## Rattus norvegicus Actl6b, Actin-like protein 6B

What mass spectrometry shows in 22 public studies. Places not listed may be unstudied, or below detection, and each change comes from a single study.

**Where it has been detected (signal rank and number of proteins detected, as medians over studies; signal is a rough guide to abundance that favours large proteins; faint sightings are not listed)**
• cortical neurons: no. 1300 of 4700 (1 study)
• INS-1 832/13 cells: no. 1400 of 3200 (1 study)
• cerebellum molecular layer: no. 2000 of 5100 (1 study)
• lateral septum: no. 1900 of 3800 (1 study)
• medial amygdala: no. 2100 of 4500 (1 study)
• testis: no. 1800 of 2900 (2 studies, 1700 to 1900)
• brain: no. 2000 of 3200 (3 studies, 1800 to 3200)
• spinal cord: no. 2700 of 6000 (2 studies, 2500 to 2900)
• cerebellar white matter: no. 2500 of 4900 (1 study)
• neocortex: no. 2200 of 3300 (1 study)
• hippocampus: no. 3000 of 5600 (5 studies, 2500 to 3900)
• medial prefrontal cortex: no. 2700 of 4500 (1 study)
• nucleus accumbens: no. 3200 of 5900 (2 studies, 3000 to 3400)
• frontal cortex: no. 3400 of 5800 (2 studies, 2900 to 3900)
• INS-1E cells: no. 6300 of 10000 (1 study)

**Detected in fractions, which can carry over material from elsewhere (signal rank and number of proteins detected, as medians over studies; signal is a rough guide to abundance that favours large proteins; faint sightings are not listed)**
• forebrain, nucleus: no. 180 of 850 (1 study)

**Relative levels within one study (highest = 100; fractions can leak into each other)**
• fractions of INS-1E cells: nucleus 100, membranes 35, cytoplasm 33, whole 33

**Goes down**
• cryoapplication spinal cord injury site vs intact (15 h), in spinal cord of adult Sprague-Dawley rats: 1.7-fold (n=2)

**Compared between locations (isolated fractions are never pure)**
• nucleus vs total lysate, in Rattus norvegicus INS-1E cells: 2.8-fold higher (n=3)